Centromere protein U (Cenpu), Mus musculus

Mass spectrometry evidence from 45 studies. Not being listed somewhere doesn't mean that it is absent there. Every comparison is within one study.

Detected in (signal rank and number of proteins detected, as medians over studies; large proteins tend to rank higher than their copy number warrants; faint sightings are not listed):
* blood myeloid cells [rank 1800 of 6000 (1 study)]
* Th17 cells [rank 2200 of 6000 (1 study)]
* round spermatids [rank 2800 of 6100 (2 studies, 2300 to 3200)]
* bone marrow inflammatory monocytes [rank 3300 of 6700 (1 study)]
* embryonic stem cells [rank 3400 of 5300 (10 studies, middle half 2700 to 4300)]
* activated CD4+ T cells [rank 3300 of 4800 (1 study)]
* spermatocytes [rank 4200 of 7000 (1 study)]
* E0771 cells [rank 4200 of 6000 (1 study)]
* kidney [rank 4500 of 6800 (1 study)]
* spermatogonia [rank 4800 of 7300 (1 study)]
* somites [rank 5000 of 7800 (1 study)]
* anterior presomitic mesoderm [rank 5100 of 7800 (1 study)]
* embryo head [rank 5100 of 7400 (1 study)]
* CD8+ T cells [rank 5500 of 7900 (1 study)]
* thymus [rank 5500 of 8000 (1 study)]
* blood progenitor cells [rank 5800 of 8300 (1 study)]
* glomeruli [rank 6500 of 9700 (1 study)]

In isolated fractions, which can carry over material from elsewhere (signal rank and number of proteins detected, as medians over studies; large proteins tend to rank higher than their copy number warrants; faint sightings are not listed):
* embryonic stem cells, chromatin [rank 510 of 6100 (2 studies, 220 to 800)]
* pluripotent stem cells, chromatin [rank 1000 of 5600 (1 study)]
* embryonic stem cells, nucleus [rank 920 of 3100 (1 study)]

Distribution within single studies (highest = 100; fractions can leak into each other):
* fractions of neural stem cells: nucleus 100, whole 38, cytosol 30

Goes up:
* B cells purified from lymph nodes of adult C57BL/6 mice | anti-IgM + IL-4 (40 h) vs naive | 1.8x (n=3)
* CD8+ T cells from wild-type mice | CD3/CD28 stimulation for 48 h vs not stimulated, Foxk1 knockout | 2.3x (n=4)
* EpCAM+ colonic epithelial cells sorted from distal colon of C57BL/6 mice | wild-type C. rodentium-attached cells (6 dpi) vs uninfected | 1.4x (n=3)
* EpCAM+ colonic epithelial cells sorted from distal colon of C57BL/6 mice | CRM12 C. rodentium-attached cells (6 dpi) vs uninfected | 1.7x (n=3)
* mouse embryonic fibroblasts and early iPSC colonies during reprogramming with Yamanaka factors | CYLD-deficient vs wild-type, day 4 of reprogramming | 1.8x (n=3)
* intestinal epithelial cells isolated from the colon of mice | wild-type Citrobacter rodentium infection vs uninfected | 1.5x (n=2)
* allograft tumors of mouse melanoma cells grown in C57BL/6 mice | Ndufs4 knockout vs non-targeting control | 1.5x (n=4)
* sorted male germ cells from mouse testis | zygotene vs leptotene spermatocytes | 1.7x (n=3)

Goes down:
* B cells purified from lymph nodes of adult C57BL/6 mice | anti-CD40 (40 h) vs naive | 2.1x (n=3)
* cytoplasmic fraction of bone marrow cells from INR leukemic mice co-cultured with bone marrow endothelial cells | Compound 27 Elovl1 inhibitor (5 days) vs vehicle | 2.4x (n=3)
* mouse EPP2 pancreatic cancer cells with doxycycline-induced Cas9 | Ctu1 knockout vs control, both with 50 nM rapamycin | 1.7x (n=5)
* mouse EPP2 pancreatic cancer cells with doxycycline-induced Cas9 | Elp3 knockout vs control, both with 50 nM rapamycin | 1.8x (n=5)
* mouse embryonic stem cell-derived gastruloids | 48 h vs 0 h | 1.5x (n=3)
* mouse embryonic stem cell-derived gastruloids | 96 h vs 0 h | 1.8x (n=3)
* cultured primary mouse mast cells | IL-4 and IL-33 vs untreated | 1.5x (n=4)
* spleen of C57BL/6J mice | 4 weeks vs 1 week of age | 1.8x (n=10)
* spleen of C57BL/6J mice | 8 weeks vs 4 weeks of age | 2.1x (n=10)

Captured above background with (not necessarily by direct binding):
* mitotic lysate pellet of metaphase-arrested mouse E14Tg2a embryonic stem cells | flow-sorted mitotic chromosomes vs mitotic lysate pellet | 5.2x (n=3)

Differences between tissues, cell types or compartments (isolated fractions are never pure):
* mouse neural stem cells | nucleus vs whole cell input | 2.6x higher (n=4)
* mouse neural stem cells | nucleus vs cytosol | 3.2x higher (n=4)
* Mus musculus T-cell blasts | exosomes vs parental cell lysate | 3.5x higher (n=3)

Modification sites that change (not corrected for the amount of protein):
* S106 phosphorylation (Q8C4M7): mouse Ba/F3 pro-B cells expressing JAK2 | JAK2 V617F vs wild-type JAK2, both untreated | 1.9x higher (n=4)
* S106 phosphorylation (Q8C4M7): mouse Ba/F3 pro-B cells expressing JAK2 | ruxolitinib and EPO vs EPO alone, wild-type JAK2 | 1.6x higher (n=4)
* S106 phosphorylation (Q8C4M7): mouse Ba/F3 pro-B cells expressing JAK2 V617F | Ybx1 shRNA knockdown vs non-targeting shRNA | 1.5x higher (n=4)
* S111 phosphorylation (Q8C4M7): mouse Ba/F3 pro-B cells expressing JAK2 | JAK2 V617F vs wild-type JAK2, both untreated | 2.3x higher (n=4)
* S164 phosphorylation (Q8C4M7): mouse NMuMG mammary epithelial cells stably expressing the indicated construct | Fgfr2 lacking exon 18 overexpression vs GFP | 1.6x lower (n=4)
* S182 phosphorylation (Q8C4M7): mouse Ba/F3 pro-B cells expressing JAK2 | EPO vs untreated, wild-type JAK2 | 1.7x higher (n=4)
* S182 phosphorylation (Q8C4M7): mouse Ba/F3 pro-B cells expressing JAK2 | ruxolitinib and EPO vs EPO alone, wild-type JAK2 | 2.8x lower (n=4)
* S182 phosphorylation (Q8C4M7): mouse Ba/F3 cells expressing FLT3-ITD with the insertion in the juxtamembrane domain | quizartinib (1.5 h) vs untreated | 3.8x lower (n=4)
* S182 phosphorylation (Q8C4M7): mouse Ba/F3 cells expressing FLT3-ITD with the insertion in the juxtamembrane domain | quizartinib (24 h) vs untreated | 2.3x lower (n=4)
* S182 phosphorylation (Q8C4M7): Erk1-knockout, Erk2-null mouse embryonic stem cells expressing analogue-sensitive Erk2 Q103A and inducible cRAF-ErT2 | 4OHT induction of cRAF-ErT2 (2 h) vs non-induced, both with DMSO | 2.8x higher (n=3)
* S182 phosphorylation (Q8C4M7): Erk1-knockout, Erk2-null mouse embryonic stem cells expressing analogue-sensitive Erk2 Q103A and inducible cRAF-ErT2 | 1-NM-PP1 vs DMSO pretreatment, both with 4OHT induction | 1.7x lower (n=3)
* S186 phosphorylation (Q8C4M7): mouse Ba/F3 pro-B cells expressing JAK2 | ruxolitinib and EPO vs EPO alone, wild-type JAK2 | 1.6x lower (n=4)
* S186 phosphorylation (Q8C4M7): mouse NMuMG mammary epithelial cells stably expressing the indicated construct | Fgfr2 lacking exon 18 overexpression vs GFP | 2.3x lower (n=4)
* S186 phosphorylation (Q8C4M7): mouse NMuMG mammary epithelial cells stably expressing the indicated construct | Fgfr2 lacking exon 18 vs full-length Fgfr2 | 2x lower (n=4)
* S186 phosphorylation (Q8C4M7): mouse NMuMG mammary epithelial cells stably expressing the indicated construct | Fgfr2 lacking exon 18 fused to Bicc1 vs full-length Fgfr2 fused to Bicc1 | 1.8x lower (n=3)
* S6 and/or S10 phosphorylation (Q8C4M7): mouse Ba/F3 pro-B cells expressing JAK2 | JAK2 V617F vs wild-type JAK2, both untreated | 1.8x higher (n=4)
* S6 and/or S10 phosphorylation (Q8C4M7): mouse Ba/F3 pro-B cells expressing JAK2 | EPO vs untreated, wild-type JAK2 | 2.9x higher (n=4)
* S6 and/or S10 phosphorylation (Q8C4M7): mouse Ba/F3 pro-B cells expressing JAK2 | ruxolitinib and EPO vs EPO alone, wild-type JAK2 | 3.9x lower (n=4)
* T174 phosphorylation (Q8C4M7): ULK1/ULK2 double knockout mouse embryonic fibroblasts | HBSS starvation (1 h) vs fed DMEM, in ULK1-re-expressing cells | 1.9x lower (n=5)
* T191 phosphorylation (Q8C4M7): Erk1-knockout, Erk2-null mouse embryonic stem cells expressing analogue-sensitive Erk2 Q103A and inducible cRAF-ErT2 | 4OHT induction of cRAF-ErT2 (2 h) vs non-induced, both with DMSO | 1.8x higher (n=3)